Proser3 (Proline and serine-rich protein 3), Mus musculus

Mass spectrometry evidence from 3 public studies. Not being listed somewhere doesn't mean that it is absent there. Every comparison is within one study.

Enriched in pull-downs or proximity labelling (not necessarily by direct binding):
  biotinylated proteins captured from hippocampal CA1 pyramidal neurons of mice; Homer1 intrabody-TurboID vs control TurboID: quantified only in Homer1-TurboID (n=4)

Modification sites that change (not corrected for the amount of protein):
  S588 phosphorylation (Q7TSA6): mouse Ba/F3 pro-B cells expressing JAK2 V617F; Ybx1 shRNA knockdown vs non-targeting shRNA: quantified only in Ybx1 knockdown (n=4)
  S591 phosphorylation (Q7TSA6): mouse 3T3-L1 adipocytes differentiated in culture; chronic insulin vs untreated, both insulin-stimulated: 1.7-fold higher (n=4)
  S591 phosphorylation (Q7TSA6): mouse 3T3-L1 adipocytes differentiated in culture; TNF vs untreated, both insulin-stimulated: 1.8-fold higher (n=4)